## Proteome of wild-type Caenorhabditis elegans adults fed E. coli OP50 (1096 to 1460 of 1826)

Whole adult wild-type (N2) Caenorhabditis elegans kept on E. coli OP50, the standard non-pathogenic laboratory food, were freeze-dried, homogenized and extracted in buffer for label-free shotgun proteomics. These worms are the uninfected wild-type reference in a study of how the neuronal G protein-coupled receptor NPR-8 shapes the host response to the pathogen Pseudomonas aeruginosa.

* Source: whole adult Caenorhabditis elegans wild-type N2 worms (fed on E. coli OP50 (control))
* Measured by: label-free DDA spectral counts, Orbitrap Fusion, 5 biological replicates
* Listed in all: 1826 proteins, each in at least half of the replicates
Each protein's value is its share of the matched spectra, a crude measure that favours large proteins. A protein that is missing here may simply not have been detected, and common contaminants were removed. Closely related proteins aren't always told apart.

Symbol	Description	Abundance (ppm)	Detected in
top-2	DNA topoisomerase 2 top-2	140	4/5
rpl-23A.1	Large ribosomal subunit protein uL23A	140	5/5
skr-2	Skp1-related protein	140	5/5
lsm-3	LSM-3, isoform a	140	5/5
csn-5	COP9 signalosome complex subunit 5	140	5/5
pfkb-1.2	6-phosphofructo-2-kinase/fructose-2,6-bisphosphatase	140	5/5
let-70	Ubiquitin-conjugating enzyme E2 2	140	5/5
unc-45	UNC-45	140	5/5
ttr-16	Transthyretin-like protein 16	140	4/5
nxt-1	NTF2-related export protein	140	5/5
fkb-5	peptidylprolyl isomerase	140	5/5
CELE_Y47G6A.21	DeHydrogenases, Short chain	140	5/5
CELE_W01D2.1	Ribosomal protein L37	140	5/5
mep-1	MOG interacting and ectopic P-granules protein 1	140	5/5
CELE_E01G4.6	CPG4 domain-containing protein	140	5/5
msd-2	MSP domain-containing protein	140	5/5
cht-1	Probable endochitinase	140	5/5
unc-27	Troponin I 2	140	5/5
CELE_T21H3.1	T21H3.1, isoform a	140	5/5
manf-1	Mesencephalic astrocyte-derived neurotrophic factor homolog	140	4/5
K02D10.1	Putative NipSnap protein K02D10.1	130	5/5
C29F7.2	CHK kinase-like domain-containing protein	130	5/5
CELE_W02H5.8	Triokinase/FMN cyclase	130	5/5
hcp-1	HoloCentric chromosome binding Protein	130	4/5
nsf-1	Vesicle-fusing ATPase	130	5/5
CELE_Y69A2AR.28	PEST proteolytic signal-containing nuclear protein	130	5/5
erp-44.1	Thioredoxin domain-containing protein	130	5/5
air-1	Aurora kinase	130	5/5
F37F2.2	Probable signal recognition particle 19 kDa protein	130	5/5
CELE_Y55F3BR.6	SHSP domain-containing protein	130	5/5
snb-1	Synaptobrevin-1	130	5/5
gcsh-2	Glycine cleavage system H protein	130	5/5
atp-5	ATP synthase subunit d, mitochondrial	130	4/5
rpb-2	DNA-directed RNA polymerase II subunit RPB2	130	5/5
C23G10.2	RutC family protein C23G10.2	130	5/5
snr-6	Probable small nuclear ribonucleoprotein E	130	5/5
cmd-1	Calmodulin	130	5/5
CELE_F54C9.3	Ovule protein	130	5/5
myo-2	Myosin-2	130	5/5
npp-20	Protein SEC13 homolog	130	5/5
laf-1	ATP-dependent RNA helicase laf-1	130	5/5
mlc-2	Myosin regulatory light chain 2	130	5/5
rsks-1	Ribosomal protein S6 kinase beta	130	5/5
mma-1	Leucine-rich PPR motif-containing protein, mitochondrial	130	5/5
lsm-1	U6 snRNA-associated Sm-like protein LSm1	130	5/5
spds-1	SPDS-1, isoform b	130	5/5
pptr-2	PPTR-2, isoform c	130	5/5
fnta-1	Protein farnesyltransferase/geranylgeranyltransferase type-1 subunit alpha	130	5/5
clec-266	C-type lectin domain-containing protein	130	5/5
otub-1	Ubiquitin thioesterase otubain-like	130	5/5
kin-10	Casein kinase II subunit beta	130	5/5
gst-13	glutathione transferase	130	5/5
F07F6.4	Uncharacterized protein F07F6.4	130	5/5
T03F6.3	Glucosamine-6-phosphate deaminase	130	5/5
arx-4	Probable actin-related protein 2/3 complex subunit 2	130	4/5
clec-150	C-type lectin domain-containing protein	130	5/5
crn-1	Flap endonuclease 1	130	5/5
rpb-11	Probable DNA-directed RNA polymerase II subunit RPB11	130	5/5
CELE_Y38F2AR.12	Y38F2AR.12, isoform a	130	5/5
ppw-1	Piwi-like protein	130	5/5
mtss-1	Single-stranded DNA-binding protein, mitochondrial	130	5/5
F5GU60		130	5/5
CELE_Y111B2A.12	Y111B2A.12, isoform a	130	5/5
asp-13	Peptidase A1 domain-containing protein	130	5/5
ran-5	RanBD1 domain-containing protein	130	5/5
deps-1	P-granule-associated protein deps-1	130	5/5
aipl-1	Anaphase-promoting complex subunit 4-like WD40 domain-containing protein	130	5/5
CELE_T23G11.7	T23G11.7, isoform b	130	5/5
map-1	Methionine aminopeptidase 1	130	5/5
lpin-1	LNS2/PITP domain-containing protein	130	5/5
rnp-4	RNA-binding protein rnp-4	130	5/5
srlf-7	SXP/RAL-2 family protein Ani s 5-like cation-binding domain-containing protein	130	5/5
uaf-2	Splicing factor U2AF 35 kDa subunit	130	5/5
his-11/his-41/his-48/…	Histone H2B 1	130	5/5
acs-14	4-coumarate--CoA ligase	130	5/5
clec-63	C-type LECtin	130	5/5
pycr-1	Pyrroline-5-carboxylate reductase	130	5/5
oig-2	Ig-like domain-containing protein	130	5/5
srrt-1	Serrate RNA effector molecule homolog	130	5/5
gmap-1	GM2 Activator Protein family member	130	5/5
ssq-1	Sperm-Specific family, class Q	130	5/5
ttr-15	Transthyretin-like protein 15	130	5/5
CELE_F39B2.3	15-oxoprostaglandin 13-reductase	130	5/5
ncbp-1	Nuclear cap-binding protein subunit 1	130	5/5
unc-108	Ras-related protein Rab-2	130	5/5
glh-2	ATP-dependent RNA helicase glh-2	130	5/5
CELE_F56C9.10	F56C9.10, isoform a	130	5/5
nog-1	Nucleolar GTP-binding protein 1	130	5/5
ttr-47	Transthyretin-like family protein	130	4/5
rbm-3.1	RRM domain-containing protein	130	5/5
trx-4	Thioredoxin	130	4/5
agl-1	Glycogen debranching enzyme	110	5/5
sars-2	SARS-2, isoform a	110	5/5
tbh-1	Tyramine beta-hydroxylase	110	5/5
ech-2	ECH-2, isoform b	110	5/5
fem-2	Protein phosphatase fem-2	110	5/5
npp-7	RanBP2-type domain-containing protein	110	5/5
acds-10	Acyl-CoA dehydrogenase family member 11	110	5/5
gst-28	glutathione transferase	110	5/5
glod-4	Glyoxalase 1	110	5/5
snx-1	PX domain-containing protein	110	5/5
ctl-2	Peroxisomal catalase 1	110	5/5
nft-1	Nitrilase and fragile histidine triad fusion protein NitFhit	110	4/5
tyr-4	ShKT domain-containing protein	110	5/5
CELE_T28A11.2	T20D4.11-like domain-containing protein	110	5/5
swsn-6	Actin-related protein 4	110	5/5
dcap-1	mRNA-decapping enzyme 1	110	5/5
F36G3.2	Uncharacterized protein F36G3.2	110	5/5
nck-1	NCK-1, isoform a	110	5/5
arx-3	Actin-related protein 2/3 complex subunit	110	5/5
myo-3	Myosin-3	110	5/5
rps-27	Small ribosomal subunit protein eS27	110	5/5
twf-2	Twinfilin	110	5/5
csq-1	Calsequestrin	110	5/5
dis-3	Probable exosome complex exonuclease RRP44	110	3/5
W09H1.5	Enoyl-[acyl-carrier-protein] reductase, mitochondrial	110	4/5
spt-5	Transcription elongation factor SPT5	110	5/5
nuc-1	Deoxyribonuclease-2	110	5/5
hipr-1	Huntington interacting protein related 1	110	5/5
ZK632.9	Uncharacterized protein ZK632.9	110	5/5
hgrs-1	Hepatocyte growth factor-regulated tyrosine kinase substrate	110	5/5
nrfl-1	Na(+)/H(+) exchange regulatory cofactor-like protein nrfl-1	110	5/5
hrg-7	Aspartic protease 10	110	5/5
vps-35	Vacuolar protein sorting-associated protein 35	110	5/5
cul-1	Cullin-1	110	5/5
CELE_Y82E9BR.14	Y82E9BR.14, isoform b	110	5/5
mtl-1	Metallothionein-1	110	5/5
cey-1	CSD domain-containing protein	110	5/5
fcp-1	RNA polymerase II subunit A C-terminal domain phosphatase	110	5/5
erh-2	Enhancer of rudimentary homolog 2	110	5/5
mrps-9	Small ribosomal subunit protein uS9m	110	5/5
perm-2	Secreted protein	110	5/5
ubh-3	Ubiquitin carboxyl-terminal hydrolase	110	5/5
arx-5	Probable actin-related protein 2/3 complex subunit 3	110	5/5
CELE_F20D1.3	Protein Skeletor	110	5/5
ZK1098.4	Translation initiation factor eIF2B subunit alpha	110	5/5
uev-1	Ubiquitin-conjugating enzyme E2 variant 1	110	5/5
pqn-22	PQN-22, isoform a	110	5/5
C14H10.3	C14H10.3, isoform a	110	5/5
tba-6	Tubulin alpha chain	110	5/5
mrps-16	Small ribosomal subunit protein bS16m	110	5/5
gst-39	glutathione transferase	110	4/5
CELE_F59A2.6		110	5/5
unc-11	Phosphatidylinositol-binding clathrin assembly protein unc-11	110	5/5
par-1	Serine/threonine-protein kinase par-1	110	5/5
akt-1	Serine/threonine-protein kinase akt-1	110	5/5
wdr-12	Ribosome biogenesis protein WDR12 homolog	110	5/5
C43E11.9	60S ribosome subunit biogenesis protein NIP7 homolog	110	4/5
C30H6.7	C30H6.7, isoform a	110	5/5
nsun-1	26S rRNA (cytosine-C(5))-methyltransferase nsun-1	110	5/5
mrg-1	Mortality factor related protein 1	110	4/5
gfat-1	GFAT-1, isoform a	110	4/5
ttr-48	Transthyretin-like family protein	110	5/5
pfd-6	Probable prefoldin subunit 6	110	5/5
T01G9.2	PHAF1 protein T01G9.2	110	5/5
C24G6.8	Probable peptidyl-tRNA hydrolase 2	110	5/5
rbm-26	C3H1-type domain-containing protein	110	5/5
trd-1	Tetratricopeptide repeat-containing protein trd-1	110	5/5
CELE_Y54G11A.2	Coiled-coil domain-containing protein 25	110	5/5
CELE_K01D12.15	DNA-binding protein	110	5/5
acs-1	ACS-1, isoform b	110	5/5
npp-16	Nuclear pore complex protein npp-16	110	5/5
CELE_Y69H2.3	Y69H2.3, isoform e	110	5/5
dnj-30	DNJ-30, isoform a	110	4/5
CELE_M01H9.3	Expressed conserved protein	110	4/5
CELE_Y17G7B.3	hydroxyacylglutathione hydrolase	110	5/5
dhp-2	Dihydropyrimidinase 2	110	5/5
guk-1	guanylate kinase	110	5/5
smap-1	Arf-GAP domain-containing protein	110	5/5
CELE_M05D6.2	T-complex protein 11-like protein 1	110	5/5
bre-1	GDP-mannose 4,6 dehydratase 1	110	3/5
sym-1	Leucine-rich repeat-containing protein let-4	110	3/5
CELE_F11A3.2	F11A3.2, isoform a	97	4/5
ldp-1	Lipid droplet localized protein	97	5/5
oxy-5	Uncharacterized protein	97	5/5
mrpl-12	Mitochondrial Ribosomal Protein, Large	97	5/5
arx-6	Probable actin-related protein 2/3 complex subunit 4	97	5/5
rpb-9	DNA-directed RNA polymerase II subunit rpb-9	97	5/5
ZK1320.3	Uncharacterized protein ZK1320.3	97	5/5
CELE_F33H2.6	Regulator of microtubule dynamics protein 1	97	5/5
CELE_Y37E11B.5	tRNA-dihydrouridine(47) synthase	97	5/5
famh-136	FAM161 homolog famh-136	97	5/5
ragc-1	RAGC-1, isoform a	97	5/5
acox-1.1	Acyl-coenzyme A oxidase acox-1.1	97	5/5
mpk-1	Mitogen-activated protein kinase mpk-1	97	5/5
rab-7	Ras-related protein Rab-7a	97	5/5
tofu-6	Embryonic developmental protein tofu-6	97	5/5
asns-2	ASNS-2, isoform a	97	5/5
emb-4	EMB-4, isoform a	97	5/5
mrps-35	MRPS-35, isoform a	97	5/5
his-1	Histone H4	97	5/5
nola-3	Putative H/ACA ribonucleoprotein complex subunit 3	97	5/5
prp-21	Pre-RNA processing 21	97	5/5
spat-2	SPAT-2, isoform a	96	4/5
cyn-12	Peptidyl-prolyl cis-trans isomerase	96	5/5
hoe-1	Zinc phosphodiesterase ELAC protein 2 homolog	96	5/5
F49C12.11	Translation machinery-associated protein 7 homolog	96	5/5
lmn-1	Lamin-1	96	5/5
ivns-1	BTB domain-containing protein	96	5/5
abhd-11.2	sn-1-specific diacylglycerol lipase ABHD11	96	5/5
metl-13	Methyltransferase domain-containing protein	96	5/5
gln-1	glutamine synthetase	96	5/5
rab-35	Ras-related protein Rab-35	96	5/5
vha-20	Vacuolar H ATPase	96	5/5
thn-2	Pathogenesis-related protein 5-like	96	5/5
CELE_Y56A3A.7	Y56A3A.7, isoform a	96	5/5
atg-4.1	Cysteine protease atg-4.1	96	5/5
mrps-34	Mitochondrial Ribosomal Protein, Small	96	5/5
CELE_F08F8.7	Ribulose-phosphate 3-epimerase	96	5/5
CELE_ZK856.7	Secreted protein	96	5/5
crn-2	Deoxyribonuclease TATDN1	96	4/5
xdh-1	xanthine dehydrogenase	96	5/5
nfu-1	NFU1 iron-sulfur cluster scaffold homolog, mitochondrial	96	5/5
mon-2	Monensin-resistant homolog 2	96	5/5
nspd-6	Nematode Specific Peptide family, group D	96	5/5
D2005.3	Uncharacterized protein D2005.3	96	5/5
decr-1.1	Uncharacterized oxidoreductase F53C11.3	96	5/5
sup-36	SUPpressor	96	5/5
CELE_Y71H2B.4	Lipoprotein	96	5/5
trx-2	Probable thioredoxin-2	96	5/5
grd-10	Ground-like domain-containing protein	96	5/5
C08B6.8	Probable oligoribonuclease	96	5/5
iscu-1	NIF system FeS cluster assembly NifU N-terminal domain-containing protein	96	5/5
CELE_F17C8.9	Aspartate dehydrogenase domain-containing protein	96	5/5
mvk-1	MVK-1, isoform b	96	5/5
vha-19	V-type proton ATPase subunit S1	96	5/5
daf-31	N-alpha-acetyltransferase daf-31	96	5/5
B0035.3	Macro domain-containing protein	95	5/5
rfl-1	NEDD8-activating enzyme E1 catalytic subunit	95	5/5
mlc-7	EF-hand domain-containing protein	95	5/5
Q9Y052	Thymidylate synthase	95	5/5
swsn-4	SWI/SNF chromatin remodeling complex core catalytic subunit swsn-4	95	4/5
F54C8.7	Uncharacterized protein F54C8.7	95	5/5
tln-1	TLN-1, isoform a	95	5/5
srp-6	Serine or cysteine protease inhibitor	95	5/5
nuo-4	NUO-4, isoform a	95	5/5
CELE_W01B11.6	W01B11.6, isoform a	95	4/5
prp-9	Matrin-type domain-containing protein	95	5/5
nep-1	Neprilysin-1	95	3/5
sur-6	Serine/threonine-protein phosphatase 2A regulatory subunit sur-6	95	5/5
CELE_K02B12.7	ADP-ribosylation factor GTPase-activating protein 1	95	5/5
C24B9.3	C24B9.3, isoform b	95	5/5
pwp-1	WD_REPEATS_REGION domain-containing protein	95	5/5
dig-1	Mesocentin	95	5/5
adr-1	A-to-I RNA editing regulator adr-1	95	5/5
nsph-3.1	Nematode Specific Peptide family	95	4/5
CELE_Y73E7A.1	Y73E7A.1, isoform a	95	5/5
epn-1	EPN-1, isoform a	95	4/5
tag-151	Pre-rRNA-processing protein TSR1 homolog	95	5/5
C30H6.8	protein-disulfide reductase	95	5/5
C10G8.4	TIL domain-containing protein	95	4/5
tag-335	Mannose-1-phosphate guanylyltransferase catalytic subunit beta	95	5/5
vps-60	Charged multivesicular body protein 5	95	5/5
sams-4	Probable S-adenosylmethionine synthase 4	95	5/5
CELE_F41G3.6	DUF2013 domain-containing protein	95	5/5
tdo-2	Tryptophan 2,3-dioxygenase	95	5/5
him-1	Structural maintenance of chromosomes protein 1	95	5/5
C47B2.2	Phosphoribosyltransferase domain-containing protein	95	5/5
nhl-2	B box-type domain-containing protein	95	4/5
CELE_Y39G10AR.9	Y39G10AR.9, isoform a	95	5/5
fars-2	FARS-2, isoform a	94	4/5
gck-3	Germinal center kinase 3	94	4/5
trm-1	tRNA (guanine(26)-N(2))-dimethyltransferase	81	5/5
nspg-14	DUF19 domain-containing protein	81	4/5
R151.8A	R151.8A protein	81	5/5
txdc-17	Thioredoxin domain-containing protein 17	81	5/5
pus-1	tRNA pseudouridine synthase	81	5/5
pcf-11	Polyadenylation and cleavage factor homolog 11	81	5/5
CELE_Y54E5A.5	Polysaccharide biosynthesis domain-containing protein	81	5/5
gst-20	glutathione transferase	80	4/5
C01B10.11	DUF7596 domain-containing protein	80	3/5
CELE_F58B4.5	CHK kinase-like domain-containing protein	80	4/5
kgb-1	GLH-binding kinase 1	80	5/5
snap-1	Alpha-soluble NSF attachment protein	80	5/5
zig-7	Zwei Ig domain protein zig-7	80	4/5
CELE_R10H10.3	CUB domain-containing protein	80	5/5
csn-1	COP9 signalosome complex subunit 1	80	5/5
rde-12	DEAD-box ATP-dependent RNA helicase rde-12	80	5/5
ehs-1	EHS-1	80	5/5
F40F8.1	UMP-CMP kinase 2	80	5/5
cor-1	Coronin-like protein cor-1	80	5/5
CELE_F42C5.9	PH domain-containing protein	80	4/5
mrps-22	Mitochondrial Ribosomal Protein, Small	80	4/5
grd-5	Ground-like domain-containing protein	80	5/5
ndx-7	Putative nudix hydrolase 7	80	5/5
har-1	Hemiasterlin resistant protein 1	80	5/5
grwd-1	Glutamate-rich WD repeat-containing protein 1	80	4/5
nid-1	Nidogen	80	4/5
dhrs-4	Dehydrogenase/reductase SDR family member 4	80	5/5
pdhk-2	Probable [pyruvate dehydrogenase (acetyl-transferring)] kinase, mitochondrial	80	5/5
tiar-1	Cytotoxic granule-associated RNA binding protein tiar-1	80	5/5
ttr-46	Transthyretin-like protein 46	80	5/5
CELE_Y43F8B.1	Y43F8B.1, isoform d	80	4/5
swsn-2.2	SWI/SNF chromatin-remodeling accessory subunit 2	80	4/5
acox-3	Acyl-coenzyme A oxidase acox-3	80	5/5
T27F2.1	Uncharacterized protein T27F2.1	80	5/5
ZK1320.2	Uncharacterized protein ZK1320.2	80	5/5
dtmk-1	Thymidylate kinase	80	3/5
clec-91	C-type lectin domain-containing protein 91	80	5/5
dhs-11		80	5/5
mpst-1	Putative thiosulfate sulfurtransferase mpst-1	80	4/5
tpxl-1	TPX2-related alternative variant a	80	4/5
unc-15	Paramyosin	80	4/5
tut-1	Cytoplasmic tRNA 2-thiolation protein 1	79	5/5
nep-17	Peptidase_M13_N domain-containing protein	79	5/5
CELE_Y32F6A.5	Y32F6A.5, isoform a	79	5/5
lam-1	LAM-1, isoform a	79	4/5
unc-112	Protein unc-112	79	4/5
CELE_Y94H6A.10	Ulp1 protease family, C-terminal catalytic domain containing protein	79	4/5
F58H1.3	Enolase-phosphatase E1	79	5/5
ccct-1	Coiled-coil and C2 domain-containing protein 1-like	79	5/5
dcp-66	Transcription factor dcp-66	79	5/5
B0511.6	ATP-dependent RNA helicase	79	4/5
ufd-2	Ubiquitin conjugation factor E4 ufd-2	79	5/5
mppa-1	Mitochondrial-processing peptidase subunit alpha	79	5/5
CELE_T20D3.3	T20D3.3, isoform c	79	5/5
rpl-29	RPL-29, isoform a	79	5/5
rpb-8	Probable DNA-directed RNA polymerases I, II, and III subunit RPABC3	79	4/5
moag-4	Modifier of protein aggregation 4	79	5/5
C35D10.6	NADP-dependent oxidoreductase domain-containing protein	79	5/5
CELE_Y110A2AR.3	Y110A2AR.3, isoform a	79	5/5
hmg-3	FACT complex subunit ssrp1-B	79	4/5
y62h9a.3	Candidate secreted effector protein	79	5/5
nuo-1	NADH dehydrogenase [ubiquinone] flavoprotein 1, mitochondrial	79	5/5
unc-23	UNC-23, isoform a	79	5/5
daf-25	Dauer abnormal formation protein 25	79	5/5
anat-1	N-acetyltransferase domain-containing protein	79	5/5
rpb-3	DNA-directed RNA polymerase RpoA/D/Rpb3-type domain-containing protein	79	5/5
mrps-18b	28S ribosomal protein S18-2, mitochondrial	79	5/5
bicd-1	Protein bicaudal D homolog	79	5/5
raga-1	GTP-binding protein	79	5/5
C29G2.6	Uncharacterized protein C29G2.6	79	5/5
npp-10	Nuclear pore complex protein Nup98-Nup96	79	4/5
tin-44	Probable mitochondrial import inner membrane translocase subunit tin-44	79	5/5
rpac-19	Probable DNA-directed RNA polymerases I and III subunit RPAC2	79	5/5
lam-2	Laminin-like protein lam-2	79	4/5
coa-7	Cytochrome c oxidase assembly factor 7 homolog	79	5/5
CELE_M142.5	AD domain-containing protein	79	4/5
lsm-4	Probable U6 snRNA-associated Sm-like protein LSm4	79	5/5
rml-3	dTDP-4-dehydrorhamnose 3,5-epimerase	79	4/5
lis-1	Lissencephaly-1 homolog	79	4/5
ret-1	Reticulon-like protein	79	4/5
nasp-1	Protein NASP homolog 1	79	4/5
atg-18	Autophagy-related protein 18	79	4/5
pqn-41	Polyglutamine-repeat protein pqn-41	79	4/5
gop-2	GPN-loop GTPase 1	65	4/5
tost-1	Protein tost-1	65	4/5
CELE_K02F3.9	DUF148 domain-containing protein	65	5/5
xpo-7	Exportin-7	65	5/5
taco-1	Transcriptional regulatory protein	65	5/5
natc-2	N-terminal methionine N(alpha)-acetyltransferase NatC	64	5/5
ensa-1	mRNA stability protein	64	5/5
snap-29	Soluble NSF attachment protein 29	64	5/5
hsp-16.1	Heat shock protein Hsp-16.1/Hsp-16.11	64	5/5
spp-5	Saposin B-type domain-containing protein	64	5/5
T24H10.1	Putative transcription elongation factor S-II	64	5/5
unc-43	Calcium/calmodulin-dependent protein kinase type II	64	5/5
mrps-5	Small ribosomal subunit protein uS5m	64	5/5
prmt-5	Protein arginine N-methyltransferase 5	64	4/5
CELE_F38B6.4	Trifunctional purine biosynthetic protein adenosine-3	64	4/5
csc-1	Chromosome segregation and cytokinesis defective protein 1	64	4/5
CELE_F17A9.5	NADH:flavin oxidoreductase/NADH oxidase N-terminal domain-containing protein	64	4/5
mrpl-44	Large ribosomal subunit protein mL44	64	4/5
clec-88	C-type lectin domain-containing protein 88	64	5/5
CELE_K07C11.4	Carboxylic ester hydrolase	64	5/5